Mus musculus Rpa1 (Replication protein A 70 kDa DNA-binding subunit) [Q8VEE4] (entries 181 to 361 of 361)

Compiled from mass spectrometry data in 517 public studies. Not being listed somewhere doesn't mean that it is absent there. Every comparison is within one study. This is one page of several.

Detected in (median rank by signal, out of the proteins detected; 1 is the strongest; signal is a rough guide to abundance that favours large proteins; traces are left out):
• nucleus pulposus  rank 1900 of 4300 (1 study)
• bEnd.3 cells  rank 2200 of 5300 (2 studies)
• retina  rank 2000 of 4600 (8 studies, middle half 1800 to 2100)
• reticulocytes  rank 1500 of 2500 (1 study)
• colon (Mus musculus with Citrobacter rodentium)  rank 2100 of 4700 (1 study)
• stomach  rank 2700 of 7700 (3 studies, 2600 to 3700)
• lung neutrophils  rank 2000 of 4200 (1 study)
• distal colon  rank 2400 of 6000 (1 study)
• blood myeloid cells  rank 2400 of 6000 (1 study)
• diaphragm  rank 2500 of 6100 (1 study)
• proximal colon  rank 2400 of 5900 (1 study)
• pancreatic cancer cells  rank 2700 of 7100 (1 study)
• skeletal muscle  rank 2600 of 6500 (3 studies, 1900 to 3100)
• dorsal root ganglion  rank 3100 of 8800 (2 studies, 2400 to 3700)
• heart  rank 2400 of 5500 (9 studies, middle half 2100 to 3500)
• alveolar type 2 cells  rank 2000 of 3700 (1 study)
• microglia  rank 2500 of 6000 (9 studies, middle half 2000 to 3000)
• glomerulus  rank 2400 of 5100 (2 studies, 2200 to 2500)
• AML12 cells  rank 2100 of 4100 (3 studies, 1900 to 2200)
• Y1 cells  rank 1900 of 3400 (1 study)
• pericytes  rank 2400 of 5000 (1 study)
• alveolar macrophages  rank 2200 of 4000 (1 study)
• muscle  rank 2000 of 3500 (2 studies, 2000 to 2100)
• cortical GFP-negative cells  rank 2300 of 4700 (1 study)
• intestine  rank 2700 of 6000 (4 studies, 910 to 4200)
• gastrocnemius muscle  rank 2300 of 4300 (2 studies, 1700 to 2900)
• kidney glomerulus  rank 3300 of 8800 (1 study)
• Hoxb8-derived neutrophils  rank 2200 of 3900 (1 study)
• splenic red pulp macrophages  rank 2800 of 6400 (1 study)
• small intestine epithelium  rank 2300 of 4200 (2 studies, 2100 to 2600)
• lung  rank 2900 of 6300 (14 studies, middle half 2500 to 3800)
• heart left ventricle  rank 2600 of 5100 (2 studies, 2100 to 3100)
• liver  rank 2800 of 5900 (37 studies, middle half 2200 to 3300)
• striatum  rank 3100 of 7200 (4 studies, 2900 to 5100)
• C2C12 myotubes  rank 2700 of 5400 (2 studies, 2100 to 3300)
• peritoneal macrophages  rank 3100 of 6800 (1 study)
• large intestine  rank 3200 of 7300 (1 study)
• thalamus  rank 3500 of 8800 (1 study)
• cecum  rank 2500 of 4200 (1 study)
• glomerular endothelial cells  rank 2400 of 4000 (1 study)
• muscle-tendon junction  rank 2200 of 3400 (1 study)
• primary neurons  rank 3700 of 9200 (1 study)
• hepatocytes  rank 3400 of 7700 (2 studies, 2500 to 4300)
• right atrium  rank 2900 of 5500 (2 studies, 2800 to 3000)
• cortex  rank 3200 of 6700 (1 study)
• left atrium  rank 2900 of 5300 (2 studies, 2800 to 2900)
• pancreas  rank 3400 of 7400 (2 studies, 2300 to 4500)
• midbrain  rank 2800 of 5100 (1 study)
• osteoclasts  rank 2300 of 3400 (1 study)
• Hoxb8-derived macrophages  rank 2600 of 4300 (1 study)
• brain  rank 3300 of 6700 (17 studies, middle half 2500 to 3800)
• hippocampus  rank 3200 of 6300 (14 studies, middle half 2700 to 4000)
• gastric epithelial cells  rank 2700 of 4400 (1 study)
• right ventricle  rank 2900 of 4900 (3 studies, 2800 to 3100)
• forepaw  rank 2400 of 3500 (1 study)
• small intestine  rank 3200 of 6000 (2 studies)
• cerebral cortex  rank 2900 of 5000 (5 studies, 1200 to 3600)
• kidney  rank 3200 of 6000 (13 studies, middle half 2600 to 3700)
• left ventricle  rank 2900 of 4900 (3 studies, 2700 to 3200)
• cardiomyocytes  rank 3200 of 5800 (2 studies, 2800 to 3600)
• kidney tubules  rank 3300 of 6100 (2 studies, 2800 to 3800)
• visceral adipose tissue  rank 4000 of 8700 (1 study)
• sciatic nerve  rank 3500 of 6700 (4 studies, 2200 to 4400)
• subcutaneous adipose tissue  rank 4000 of 8700 (1 study)
• intestinal epithelial cells  rank 3700 of 7300 (1 study)
• cerebellum  rank 3500 of 6300 (6 studies, 1600 to 3900)
• epididymal white adipose tissue  rank 3100 of 4800 (3 studies, 2400 to 4700)
• adipose tissue  rank 3600 of 6500 (1 study)
• pancreatic islets  rank 3800 of 7200 (4 studies, 3600 to 4300)
• Paneth cells  rank 3100 of 4600 (1 study)
• prefrontal cortex  rank 3300 of 5100 (3 studies, 2900 to 3600)
• Paneth cells (Mus musculus with Salmonella enterica)  rank 3200 of 4600 (1 study)
• thoracic aorta  rank 4300 of 7900 (1 study)
• hippocampal neurons  rank 4100 of 7300 (2 studies, 3700 to 4600)
• nucleus accumbens  rank 3500 of 5400 (1 study)
• gonadal adipose tissue  rank 3900 of 6400 (1 study)
• subcutaneous white adipose tissue  rank 4300 of 7100 (2 studies, 4200 to 4400)
• brown adipose tissue  rank 4100 of 6100 (3 studies, 1600 to 4200)
• cultured microglia  rank 4400 of 7000 (1 study)
• hypothalamus  rank 4400 of 6700 (2 studies, 4000 to 4800)
• gonadal white adipocytes  rank 5100 of 7600 (1 study)

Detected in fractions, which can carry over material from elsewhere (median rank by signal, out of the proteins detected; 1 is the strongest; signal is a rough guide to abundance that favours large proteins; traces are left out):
• early differentiated embryonic stem cells, chromatin  rank 300 of 4200 (1 study)
• embryonic stem cells, chromatin  rank 310 of 3500 (5 studies, 220 to 500)
• brain endothelial cells, extracellular vesicles  rank 440 of 4900 (1 study)
• epiblast stem cells, chromatin  rank 410 of 4000 (1 study)
• cancer-associated fibroblasts, culture medium  rank 400 of 3400 (1 study)
• leptotene/zygotene spermatocytes, chromatin  rank 320 of 1700 (1 study)
• MH-S cells, extracellular vesicles  rank 510 of 4300 (1 study)
• bone marrow, cytoplasm  rank 720 of 7300 (1 study)
• embryonic stem cells, cytosol  rank 520 of 3300 (1 study)
• embryonic stem cells, nuclear extract  rank 530 of 3200 (2 studies, 440 to 630)
• J774 macrophages, light membranes  rank 540 of 3100 (1 study)
• C2C12 cells, cytoplasm  rank 830 of 6900 (1 study)
• SCLC cells, extracellular vesicles  rank 480 of 2300 (1 study)
• pluripotent stem cells, chromatin  rank 790 of 5600 (1 study)
• mesothelial cells, cytosol  rank 700 of 4200 (1 study)
• E0771 LM2 cells, plasma membrane  rank 620 of 3300 (1 study)
• RAW264.7 cells, phagosomes  rank 590 of 2800 (1 study)
• stem cells, chromatin  rank 770 of 4300 (1 study)
• embryonic stem cells, mitotic chromosomes  rank 690 of 3100 (1 study)
• embryonic stem cells, nucleus  rank 830 of 4200 (3 studies, 670 to 1400)
• induced regulatory T cells, cell surface  rank 680 of 2400 (1 study)
• C2C12 cells, nucleus  rank 1500 of 5800 (1 study)
• bone marrow, membranes  rank 1900 of 8500 (1 study)
• mesothelial cells, membranes  rank 1600 of 6000 (1 study)

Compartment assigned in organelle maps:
• cytoplasm  liver

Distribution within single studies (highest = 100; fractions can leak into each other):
• thymus 100, spleen 38, lung 1
• BV-2 cells 100, microglia 95, cultured microglia 13
• bone marrow 100, spleen 78, large intestine 26, small intestine 24, down to heart 13
• paw skin 100, dorsal spinal cord 80, dorsal root ganglion 59, sciatic nerve 38
• cerebellum 100, septum 58, striatum 57, tectum 56, down to frontal cortex 47
• fractions of 4T1 cells: small extracellular vesicles 100, large extracellular vesicles 41, blebbisomes 37, 2800 g pellet 25, down to motile vesicles 10

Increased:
• B cells purified from lymph nodes of adult C57BL/6 mice; anti-IgM (40 h) vs naive: 2.1x (n=3)
• B cells purified from lymph nodes of adult C57BL/6 mice; anti-IgM + anti-CD40 (40 h) vs naive: 2x (n=3)
• B cells purified from lymph nodes of adult C57BL/6 mice; anti-IgM + anti-CD40 + IL-4 (40 h) vs naive: 1.7x (n=3)
• EpCAM+ colonic epithelial cells sorted from distal colon of C57BL/6 mice; wild-type C. rodentium-attached cells (6 dpi) vs uninfected: 1.9x (n=3)
• EpCAM+ colonic epithelial cells sorted from distal colon of C57BL/6 mice; CRM12 C. rodentium-attached cells (6 dpi) vs uninfected: 1.9x (n=3)
• intestinal epithelial cells isolated from the colon of mice; wild-type Citrobacter rodentium infection vs uninfected: 1.3x (n=2)
• liver of male C57BL/6 mice; CCl4 vs olive oil control: 1.7x (n=3)
• livers of adult female mice after 24 h fasting; hepatocyte Tsc1 knockout vs wild type: 1.3x (n=4)
• livers of adult female mice after 24 h fasting; hepatocyte Tsc1 knockout with RagA GTP vs wild type: 1.4x (n=4)
• cytoplasmic fraction of livers from 3-month-old C57BL/6 mice; hepatocyte-specific Atg7 knockout vs control: 1.7x
• liver of mice; partial hepatectomy vs control: 2.1x (n=7)
• mouse lung tumor-derived cells expressing Eml4-Alk variant 1; lorlatinib vs DMSO: 1.8x (n=4)
• mouse NIH-3T3 fibroblasts; valinomycin vs vehicle: 1.7x (n=3)
• right ventricle of adult mice; chronic hypoxia vs standard chow diet (normoxia): 1.5x (n=4)

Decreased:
• splenic CD23+ B cells from mice, purified and stimulated in vitro; TLR9 ligand added vs none, in wild-type B cells stimulated with anti-IgM and anti-CD40: 1.3x (n=4)
• splenic CD23+ B cells from mice, purified and stimulated in vitro; TLR9 ligand added vs none, in Rock1 knockout B cells stimulated with anti-IgM and anti-CD40: 1.4x (n=4)
• subcellular fractions of mouse Ba/F3 cells expressing FLT3-ITD in the juxtamembrane domain; midostaurin (100 nM, 24 h) vs untreated: 1.9x (n=3)
• single pre-implantation mouse embryos; mTOR inhibitor (5 days) vs normal E4.5: 1.8x (n=4)
• cytoplasmic fraction of bone marrow cells from INR leukemic mice co-cultured with bone marrow endothelial cells; Compound 27 Elovl1 inhibitor (5 days) vs vehicle: 1.5x (n=3)
• brain of C57BL/6J mice; 4 weeks vs 1 week of age: 2.1x (n=9)
• cultured Kras-driven mouse cancer cells (PMXS vector control line); interferon gamma vs untreated: 1.4x (n=3)
• primary CD4+ T cells from mice transduced with an empty vector; CD3/CD28 activation for 48 h vs non-stimulated, empty vector: 1.6x (n=4)
• neutrophils differentiated from mouse Hoxb8 cells for 4 days vs mouse Hoxb8 cell-derived progenitors, before differentiation; day 4 neutrophils vs day 0 progenitors, control cells: 2.2x (n=3)
• immortalized bone-marrow-derived macrophages from mice; Pam3CSK4 (100 ng/mL, 6 h) vs untreated: 1.7x (n=3)
• immortalized bone-marrow-derived macrophages from mice; Pam3CSK4 priming then transfected Kdo2-lipid A vs untreated: 1.6x (n=3)
• mini-gut organoids grown from mouse Lgr5+ intestinal stem cells in Matrigel; differentiated enterocyte-like state (Wnt inhibition with IWP-2) vs crypt-like state (Wnt stimulation with CHIR99021): 2.3x (n=3)
• mini-gut organoids grown in Matrigel from mouse Lgr5+ intestinal stem cells; differentiated (Wnt inhibition, IWP-2) vs crypt-like (Wnt stimulation, CHIR99021): 2.2x (n=3)
• kidney of C57BL/6J mice; 4 weeks vs 1 week of age: 2.3x (n=10)
• whole lenses of postnatal day 1 C57BL/6J mice vs whole lenses of embryonic day 15.5 C57BL/6J mice; postnatal day 1 vs embryonic day 15.5, wild type: 1.4x (n=3)
• liver of male C57BL/6 mice; NPLC0393 vs no NPLC0393, both with CCl4: 1.5x (n=3)
• macrophages differentiated in culture from mouse Hoxb8 progenitors with M-CSF; poly(I:C) (10 µg/ml, 24 h) vs untrained: 1.5x (n=4)
• oocyte-like cells (mini-oocytes) induced in culture from mouse embryonic stem cells vs fully grown oocytes collected from ovaries of mice; 4F mini-oocytes (day 21) vs in vivo fully grown oocytes: 1.6x (n=3)
• oocyte-like cells (mini-oocytes) induced in culture from mouse embryonic stem cells vs fully grown oocytes collected from ovaries of mice; 8F mini-oocytes (day 21) vs in vivo fully grown oocytes: 2.2x (n=3)
• neocortex lysate of CD-1 mice; E15.5 vs E14: 3.2x (n=3)
• neocortex lysate of CD-1 mice; P0 vs E17: 2.4x (n=3)
• oocytes isolated from mouse ovaries; postnatal day 5 vs day 2: 1.6x (n=6)
• primary myoblasts isolated from mouse gastrocnemius muscle and expanded in culture; ERK inhibitor (24 h) vs DMSO: 2.5x (n=3)
• phagosomes isolated from RAW264.7 mouse macrophages; IFN-γ activation vs resting: 1.7x (n=3)
• spleen of C57BL/6J mice; 4 weeks vs 1 week of age: 1.9x (n=10)
• subcutaneous white adipose tissue of male C57BL/6J mice; cold (5 °C) vs thermoneutral (30 °C), 3 weeks: 1.6x (n=5)

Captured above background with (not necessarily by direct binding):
• BCR-ABL1 transformed mouse pre-B leukemia cells expressing Ikzf1 and Ikzf3 (non-targeting control CRISPR), anti-beta-catenin pull-downs vs BCR-ABL1 transformed mouse pre-B leukemia cells expressing Ikzf1 and Ikzf3 (non-targeting control CRISPR), anti-IgG control pull-downs; anti-beta-catenin pull-down vs IgG control pull-down, in wild-type cells: quantified only in WT beta-catenin IP (n=3)
• BCR-ABL1 transformed mouse pre-B leukemia cells with Ikzf1 and Ikzf3 dual CRISPR knockout, anti-beta-catenin pull-downs vs BCR-ABL1 transformed mouse pre-B leukemia cells with Ikzf1 and Ikzf3 dual CRISPR knockout, anti-IgG control pull-downs; anti-beta-catenin pull-down vs IgG control pull-down, in Ikzf1/Ikzf3 knockout cells: 38x (n=3)
• immunoprecipitates from BCR-ABL1-transformed mouse pre-B leukemia cells with inducible beta-catenin stabilization; anti-beta-catenin pull-down vs control IgG: quantified only in beta-catenin IP (n=3)
• anti-V5 immunoprecipitates from mouse embryonic fibroblasts expressing V5-tagged ETV1; V5-ETV1 anti-V5 pull-down vs V5 peptide-competed control: 11x (n=2)
• anti-GR ChIP pull-downs from mouse embryonic fibroblasts; anti-GR pull-down vs IgG pull-down, in wild-type cells: quantified only in wild-type GR (n=3)
• streptavidin pull-downs of EdU-labelled DNA-bound proteins from murine polyomavirus-infected C57 mouse embryonic fibroblasts; EdU pulse vs DMSO control, harvested immediately: 12x (n=5)
• streptavidin pull-downs of EdU-labelled DNA-bound proteins from murine polyomavirus-infected C57 mouse embryonic fibroblasts; EdU pulse-chase (2 h) vs DMSO control with 2 h chase: 7.7x (n=5)
• anti-FLAG pull-downs from Eif4a2-knockout mouse embryonic stem cells; FLAG-Eif4a2 PTC pull-down vs empty FLAG vector: 3.6x (n=3)
• anti-FLAG pull-downs from crosslinked chromatin of mouse embryonic stem cells; Morc3-3xFLAG pull-down vs untagged control pull-down: quantified only in Morc3-FLAG (n=3)
• anti-FLAG pull-downs from crosslinked chromatin of mouse embryonic stem cells; wild-type Morc3-3xFLAG rescue pull-down vs untagged control pull-down: quantified only in Morc3 wt rescue (n=3)
• anti-TET1 ChIP-MS pull-downs from mouse embryonic stem cells grown in serum plus LIF; TET1 pull-down from wild-type cells vs Tet1 knockout cells: 13x (n=3)
• EU-RNA click-chemistry pull-downs from mouse embryonic stem cells; EU-labelled vs no-EU control, 0 h of NANOG degradation: quantified only in EU 0 h (n=3)
• anti-GFP pull-downs from mouse fibroblasts expressing EGFP-tagged bait; EGFP-Fis1 pull-down vs EGFP-OMP25 pull-down: quantified only in Fis1 bait (n=3)
• streptavidin pull-downs from mouse N2a cells stably expressing myc-APEX2-CCNF; APEX2-CCNF biotinylation with biotin-phenol vs without biotin-phenol: 4.1x (n=3)
• streptavidin pull-downs of biotinylated proteins from S-phase synchronized mouse NIH3T3 cells; MCM2-TurboID pull-down vs control: 5.4x (n=2)
• streptavidin pull-downs of biotinylated proteins from S-phase synchronized mouse NIH3T3 cells; POLE3-TurboID pull-down vs control: 14x (n=2)

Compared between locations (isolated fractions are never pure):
• extracellular vesicles from mouse 4T1 breast cancer cells; MoVes vs small EVs: 8.4x lower (n=3)
• extracellular vesicles from mouse 4T1 breast cancer cells; MoVes vs large EVs: 4.6x lower (n=3)
• Mus musculus; cerebellum vs frontal cortex: 2.1x higher (n=8)
• Mus musculus; liver vs brain: 1.3x higher (n=2)
• Mus musculus; outer nuclear layer vs photoreceptor segments, in control mice: 6.6x higher (n=6)
• Mus musculus T-cell blasts; TIS vs parental cell lysate: 7.3x lower (n=3)
• Mus musculus T-cell blasts; exosomes vs parental cell lysate: 2.4x lower (n=3)
• Mus musculus T-cell blasts; TIS vs parental cell lysate: 1.8x lower (n=3)
• Mus musculus T-cell blasts; exosomes vs parental cell lysate: 2.5x lower (n=3)
• Mus musculus; thymus vs spleen: 2.2x higher (n=3)

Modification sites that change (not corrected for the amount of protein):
• S186 phosphorylation (Q8VEE4): mouse Ba/F3 pro-B cells expressing JAK2 V617F; Ybx1 shRNA knockdown vs non-targeting shRNA: 1.6x lower (n=4)
• S34 phosphorylation (Q8VEE4): ULK1/ULK2 double knockout mouse embryonic fibroblasts; HBSS starvation (1 h) vs fed DMEM, in ULK1-re-expressing cells: 2.2x higher (n=5)
• S393 phosphorylation (Q8VEE4): mouse NIH3T3 cell clones stably expressing human Erk1; day 3 vs day 1 after plating, wild-type Erk1: 5.2x lower (n=3)